Title: Galectin-3 immunoprecipitation from human HepG2 hepatoma cell lysate

Human HepG2 liver cancer cell lysate was incubated with protein G magnetic beads carrying a mouse monoclonal anti-galectin-3 antibody, and compared with beads carrying no antibody. Galectin-3 is a beta-galactoside-binding lectin that binds glycosylated cell-surface proteins, oligomerizes and bends the membrane to drive clathrin-independent endocytosis. Co-purifying proteins were identified by LC-MS/MS and compared by counting assigned spectra.

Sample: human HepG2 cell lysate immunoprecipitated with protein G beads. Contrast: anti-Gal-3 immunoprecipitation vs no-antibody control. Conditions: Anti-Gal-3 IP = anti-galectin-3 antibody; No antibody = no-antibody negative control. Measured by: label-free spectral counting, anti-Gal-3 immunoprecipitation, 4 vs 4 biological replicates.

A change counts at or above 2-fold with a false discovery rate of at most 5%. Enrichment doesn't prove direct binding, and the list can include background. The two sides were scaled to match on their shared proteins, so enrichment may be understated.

Of 1100 proteins compared, 2 were enriched.

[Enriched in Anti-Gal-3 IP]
Symbol	Description	Factor	q
LGALS3	Galectin-3	34-fold	0.0004

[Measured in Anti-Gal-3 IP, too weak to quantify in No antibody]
Gene	Name	Replicates detected
LGALS3BP	Galectin-3-binding protein	4/4

Besides galectin-3 itself, galectin-3-binding protein (LGALS3BP, also called 90K), a secreted glycoprotein and well-established galectin-3 ligand, co-purified with the antibody beads and was not detected in the no-antibody control. Spectral counting is a coarse measure of enrichment.